Mus musculus Methyl-CpG-binding domain protein 4 (Mbd4) [Q9Z2D7]

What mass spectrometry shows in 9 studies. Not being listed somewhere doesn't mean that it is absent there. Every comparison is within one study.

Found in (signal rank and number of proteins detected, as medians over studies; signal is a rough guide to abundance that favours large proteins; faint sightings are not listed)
IMG microglial cells; no. 3800 of 8300 (1 study)
hematopoietic progenitor cells; no. 4400 of 6600 (1 study)

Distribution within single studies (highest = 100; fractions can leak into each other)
fractions of neural stem cells: nucleus 100, cytosol 48, whole 35

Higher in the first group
CD8 T cells sorted from lymph nodes of P14 TCR-transgenic mice after in vitro peptide stimulation | PD184352 (2 uM) vs no inhibitor, both GP33-stimulated for 24 h | 1.8x (n=3)
macrophages differentiated in culture from mouse Hoxb8 progenitors with M-CSF | LPS (100 ng/ml, 24 h) vs untrained | quantified only in LPS (n=4)
allograft tumors of mouse melanoma cells grown in C57BL/6 mice | Ndufs4 knockout vs non-targeting control | 1.4x (n=4)

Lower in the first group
primary B cells from mouse lymph nodes | activated vs naive | quantified only in Naive (n=3)
CD19+ B cells sorted from lymph nodes of adult C57BL/6 mice | LPS and IL-4 (24 h) vs naive | 2.4x (n=3)
B cells purified from lymph nodes of adult C57BL/6 mice | anti-CD40 (40 h) vs naive | 2.8x (n=3)
B cells purified from lymph nodes of adult C57BL/6 mice | anti-CD40 + IL-4 (40 h) vs naive | 3.8x (n=3)
B cells purified from lymph nodes of adult C57BL/6 mice | anti-IgM (40 h) vs naive | 8x (n=3)
B cells purified from lymph nodes of adult C57BL/6 mice | anti-IgM + anti-CD40 (40 h) vs naive | 14x (n=3); this study has 2 more such comparisons
primary CD4+ T cells from mice transduced with an empty vector | CD3/CD28 activation for 48 h vs non-stimulated, empty vector | 2.5x (n=4)

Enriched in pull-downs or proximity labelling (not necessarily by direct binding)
streptavidin pull-downs from cortex of adult mice | Camk2a-TurboID neuron pull-down vs no-TurboID control pull-down | quantified only in neuron TurboID (n=3)

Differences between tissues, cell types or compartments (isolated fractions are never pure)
mouse neural stem cells | nucleus vs whole cell input | 2.5x higher (n=4)
mouse neural stem cells | nucleus vs cytosol | 1.8x higher (n=4)